# GSTM1 – Glutathione S-transferase in Cavia porcellus

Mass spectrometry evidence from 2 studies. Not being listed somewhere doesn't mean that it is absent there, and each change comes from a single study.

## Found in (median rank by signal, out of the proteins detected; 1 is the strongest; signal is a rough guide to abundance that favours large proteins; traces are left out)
• cochlea	no. 23 of 1300 (1 study)
• retina	no. 85 of 6600 (1 study)
• sclera	no. 150 of 6100 (1 study)
• choroid	no. 180 of 6700 (1 study)